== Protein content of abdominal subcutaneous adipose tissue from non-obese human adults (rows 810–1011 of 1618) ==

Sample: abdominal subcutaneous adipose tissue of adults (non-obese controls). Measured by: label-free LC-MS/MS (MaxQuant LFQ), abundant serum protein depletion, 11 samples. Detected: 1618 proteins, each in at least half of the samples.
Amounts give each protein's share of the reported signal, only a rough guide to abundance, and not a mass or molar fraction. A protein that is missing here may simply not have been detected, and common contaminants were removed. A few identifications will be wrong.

Rank	Gene name	Protein	Amount (ppm)
810	HNRNPR	Heterogeneous nuclear ribonucleoprotein R	50
811	NAPRT	Nicotinate phosphoribosyltransferase	50
812	GSTK1	Glutathione S-transferase kappa 1	50
813	MMUT	Methylmalonyl-CoA mutase, mitochondrial	50
814	TSTD1	Thiosulfate:glutathione sulfurtransferase	50
815	EPB41	Protein 4.1	50
816	ILF2	Interleukin enhancer-binding factor 2	49
817	AP3B1	AP-3 complex subunit beta-1	49
818	BCAM	Basal cell adhesion molecule	49
819	HMGCL	Hydroxymethylglutaryl-CoA lyase, mitochondrial	49
820	GMFB	Glia maturation factor beta	49
821	DDX39B	Spliceosome RNA helicase DDX39B	49
822	PTPA	Serine/threonine-protein phosphatase 2A activator	48
823	FNTA	Protein farnesyltransferase/geranylgeranyltransferase type-1 subunit alpha	48
824	COX4I1	Cytochrome c oxidase subunit 4 isoform 1, mitochondrial	48
825	CD34	Hematopoietic progenitor cell antigen CD34	48
826	GLIPR2	Golgi-associated plant pathogenesis-related protein 1	47
827	LGALS3BP	Galectin-3-binding protein	47
828	HNRNPM	Heterogeneous nuclear ribonucleoprotein M	47
829	PIN1	Peptidyl-prolyl cis-trans isomerase NIMA-interacting 1	47
830	CPNE1	Copine-1	47
831	VAMP3	Vesicle-associated membrane protein 3	47
832	GNPDA2	Glucosamine-6-phosphate deaminase 2	47
833	KHSRP	Far upstream element-binding protein 2	47
834	PLCD1	1-phosphatidylinositol 4,5-bisphosphate phosphodiesterase delta-1	47
835	S100A16	Protein S100-A16	47
836	NANS	N-acetylneuraminate-9-phosphate synthase	47
837	GSR	Glutathione reductase, mitochondrial	47
838	PSMC6	26S proteasome regulatory subunit 10B	47
839	LHPP	Phospholysine phosphohistidine inorganic pyrophosphate phosphatase	46
840	COQ9	Ubiquinone biosynthesis protein COQ9, mitochondrial	46
841	APRT	Adenine phosphoribosyltransferase	46
842	AK4	Adenylate kinase 4, mitochondrial	45
843	HYI	Putative hydroxypyruvate isomerase	45
844	GCSH	Glycine cleavage system H protein, mitochondrial	45
845	RPS3	Small ribosomal subunit protein uS3	45
846	GPD1L	Glycerol-3-phosphate dehydrogenase 1-like protein	45
847	GNS	N-acetylglucosamine-6-sulfatase	45
848	C1QBP	Complement component 1 Q subcomponent-binding protein, mitochondrial	45
849	MAP1B	Microtubule-associated protein 1B	45
850	ARPC2	Actin-related protein 2/3 complex subunit 2	45
851	FKBP3	Peptidyl-prolyl cis-trans isomerase FKBP3	45
852	PEX19	Peroxisomal biogenesis factor 19	45
853	XRCC6	X-ray repair cross-complementing protein 6	44
854	CTNNB1	Catenin beta-1	44
855	PGAM2	Phosphoglycerate mutase 2	44
856	NARS1	Asparagine--tRNA ligase, cytoplasmic	44
857	PSMD4	26S proteasome non-ATPase regulatory subunit 4	44
858	PCBP2	Poly(rC)-binding protein 2	44
859	ACADL	Long-chain specific acyl-CoA dehydrogenase, mitochondrial	44
860	ARPC5	Actin-related protein 2/3 complex subunit 5	44
861	CYCS	Cytochrome c	44
862	LSS	Lanosterol synthase	44
863	HLA-B	HLA class I histocompatibility antigen, B alpha chain	43
864	SND1	Staphylococcal nuclease domain-containing protein 1	43
865	COX5B	Cytochrome c oxidase subunit 5B, mitochondrial	43
866	SAA1	Serum amyloid A-1 protein	42
867	PCK2	Phosphoenolpyruvate carboxykinase [GTP], mitochondrial	42
868	PTGIS	Prostacyclin synthase	42
869	ACLY	ATP-citrate synthase	42
870	ARPC3	Actin-related protein 2/3 complex subunit 3	42
871	ANP32B	Acidic leucine-rich nuclear phosphoprotein 32 family member B	42
872	PURA	Transcriptional activator protein Pur-alpha	42
873	NNT	NAD(P) transhydrogenase, mitochondrial	42
874	MAT2A	S-adenosylmethionine synthase isoform type-2	41
875	USO1	General vesicular transport factor p115	41
876	XPNPEP1	Xaa-Pro aminopeptidase 1	41
877	PSMC2	26S proteasome regulatory subunit 7	41
878	DYNLRB1/DYNLRB2	Dynein light chain roadblock-type 1	41
879	TOM1	Target of Myb1 membrane trafficking protein	41
880	VAPB	Vesicle-associated membrane protein-associated protein B/C	41
881	NES	Nestin	41
882	SNX5	Sorting nexin-5	41
883	UROD	Uroporphyrinogen decarboxylase	40
884	ACTR1A	Alpha-centractin	40
885	ME2	NAD-dependent malic enzyme, mitochondrial	40
886	ELOC	Elongin-C	40
887	GGCT	Gamma-glutamylcyclotransferase	40
888	RANBP1	Ran-specific GTPase-activating protein	40
889	SKP1	S-phase kinase-associated protein 1	40
890	TMOD3	Tropomodulin-3	40
891	TRIM28	Transcription intermediary factor 1-beta	40
892	C2	Complement C2	40
893	ITGAV	Integrin alpha-V	40
894	CDKN2C	Cyclin-dependent kinase 4 inhibitor C	39
895	DNPH1	5-hydroxymethyl-dUMP N-hydrolase	39
896	CTNNA1	Catenin alpha-1	39
897	BLMH	Bleomycin hydrolase	39
898	NOL3	Nucleolar protein 3	39
899	DNPEP	Aspartyl aminopeptidase	39
900	ACTR2	Actin-related protein 2	39
901	C1R	Complement C1r subcomponent	39
902	NPC2	NPC intracellular cholesterol transporter 2	39
903	ATP1B3	Sodium/potassium-transporting ATPase subunit beta-3	39
904	CLTA	Clathrin light chain A	39
905	ALDH1B1	Aldehyde dehydrogenase X, mitochondrial	39
906	BCAT2	Branched-chain-amino-acid aminotransferase, mitochondrial	38
907	H1-2	Histone H1.2	38
908	ARPC1B	Actin-related protein 2/3 complex subunit 1B	38
909	IAH1	Isoamyl acetate-hydrolyzing esterase 1 homolog	38
910	GNAQ	Guanine nucleotide-binding protein G(q) subunit alpha	38
911	GSTZ1	Maleylacetoacetate isomerase	38
912	EPB41L3	Band 4.1-like protein 3	37
913	PRDX4	Peroxiredoxin-4	37
914	PSMC3	26S proteasome regulatory subunit 6A	37
915	FUBP1	Far upstream element-binding protein 1	37
916	RPN1	Dolichyl-diphosphooligosaccharide--protein glycosyltransferase subunit 1	37
917	RNASE1	Ribonuclease pancreatic	37
918	VPS26A	Vacuolar protein sorting-associated protein 26A	37
919	PDCD5	Programmed cell death protein 5	37
920	AK3	GTP:AMP phosphotransferase AK3, mitochondrial	36
921	HK1	Hexokinase-1	36
922	CORO1A	Coronin-1A	36
923	MPST	3-mercaptopyruvate sulfurtransferase	36
924	CPN2	Carboxypeptidase N subunit 2	36
925	CDV3	Protein CDV3 homolog	36
926	MESD	LRP chaperone MESD	36
927	PPA2	Inorganic pyrophosphatase 2, mitochondrial	36
928	PSMC5	26S proteasome regulatory subunit 8	36
929	RAB18	Ras-related protein Rab-18	35
930	ACP1	Low molecular weight phosphotyrosine protein phosphatase	35
931	ARPC4	Actin-related protein 2/3 complex subunit 4	35
932	SLC25A1	Tricarboxylate transport protein, mitochondrial	35
933	BIN1	Myc box-dependent-interacting protein 1	35
934	SDCBP	Syntenin-1	35
935	PECAM1	Platelet endothelial cell adhesion molecule	35
936	GFUS	GDP-L-fucose synthase	35
937	POFUT1	GDP-fucose protein O-fucosyltransferase 1	35
938	CTSC	Dipeptidyl peptidase 1	35
939	CLTB	Clathrin light chain B	35
940	SNX12	Sorting nexin-12	35
941	COPS6	COP9 signalosome complex subunit 6	34
942	FSTL1	Follistatin-related protein 1	34
943	SERPINA7	Thyroxine-binding globulin	34
944	GAA	Lysosomal alpha-glucosidase	34
945	PRKAR1A	cAMP-dependent protein kinase type I-alpha regulatory subunit	34
946	CNBP	CCHC-type zinc finger nucleic acid binding protein	34
947	APOH	Beta-2-glycoprotein 1	34
948	ALDH5A1	Succinate-semialdehyde dehydrogenase, mitochondrial	34
949	GARS1	Glycine--tRNA ligase	34
950	CD9	CD9 antigen	34
951	KPNA4	Importin subunit alpha-3	34
952	CD14	Monocyte differentiation antigen CD14	33
953	RTRAF	RNA transcription, translation and transport factor protein	33
954	COPB1	Coatomer subunit beta	33
955	C8G	Complement component C8 gamma chain	33
956	M6PR	Cation-dependent mannose-6-phosphate receptor	33
957	PSMC1	26S proteasome regulatory subunit 4	33
958	CRYZ	Quinone oxidoreductase	33
959	CCT4	T-complex protein 1 subunit delta	32
960	SERPIND1	Heparin cofactor 2	32
961	REEP5	Receptor expression-enhancing protein 5	32
962	FBLN1	Fibulin-1	32
963	C11orf54	Ester hydrolase C11orf54	32
964	HNRNPDL	Heterogeneous nuclear ribonucleoprotein D-like	32
965	NIPSNAP3B	Protein NipSnap homolog 3B	32
966	CNRIP1	CB1 cannabinoid receptor-interacting protein 1	32
967	UBQLN1	Ubiquilin-1	32
968	PFDN6	Prefoldin subunit 6	32
969	PPP1R7	Protein phosphatase 1 regulatory subunit 7	31
970	PPP3R1	Calcineurin subunit B type 1	31
971	BCKDHA	2-oxoisovalerate dehydrogenase subunit alpha, mitochondrial	31
972	LMAN2	Vesicular integral-membrane protein VIP36	31
973	ARF4	ADP-ribosylation factor 4	31
974	PHYKPL	5-phosphohydroxy-L-lysine phospho-lyase	31
975	PSMB9	Proteasome subunit beta type-9	31
976	CBX3	Chromobox protein homolog 3	31
977	ECM1	Extracellular matrix protein 1	31
978	KIF5B	Kinesin-1 heavy chain	31
979	MYLK	Myosin light chain kinase, smooth muscle	31
980	SEC13	Protein SEC13 homolog	31
981	PAICS	Bifunctional phosphoribosylaminoimidazole carboxylase/phosphoribosylaminoimidazole succinocarboxamide synthetase	31
982	PSMF1	Proteasome inhibitor PI31 subunit	31
983	COPS3	COP9 signalosome complex subunit 3	31
984	EPHX2	Bifunctional epoxide hydrolase 2	31
985	NDUFV2	NADH dehydrogenase [ubiquinone] flavoprotein 2, mitochondrial	31
986	PPBP	Platelet basic protein	30
987	CD151	CD151 antigen	30
988	TIMM9	Mitochondrial import inner membrane translocase subunit Tim9	30
989	EEA1	Early endosome antigen 1	30
990	TMEM43	Transmembrane protein 43	30
991	FDPS	Farnesyl pyrophosphate synthase	30
992	PSMC4	26S proteasome regulatory subunit 6B	30
993	PTPN11	Tyrosine-protein phosphatase non-receptor type 11	30
994	SCRN1	Secernin-1	30
995	NPTN	Neuroplastin	30
996	PSMD5	26S proteasome non-ATPase regulatory subunit 5	30
997	CSE1L	Exportin-2	30
998	PFDN2	Prefoldin subunit 2	30
999	PMPCA	Mitochondrial-processing peptidase subunit alpha	30
1000	IMMT	MICOS complex subunit MIC60	30
1001	CSAD	Cysteine sulfinic acid decarboxylase	30
1002	DDX1	ATP-dependent RNA helicase DDX1	30
1003	JCHAIN	Immunoglobulin J chain	30
1004	NDUFA4	Cytochrome c oxidase subunit NDUFA4	29
1005	MAPK3	Mitogen-activated protein kinase 3	29
1006	PSMD10	26S proteasome non-ATPase regulatory subunit 10	29
1007	RBBP4	Histone-binding protein RBBP4	29
1008	GALM	Galactose mutarotase	29
1009	RALA	Ras-related protein Ral-A	29
1010	FAM114A1	Protein NOXP20	29
1011	LACTB2	Endoribonuclease LACTB2	29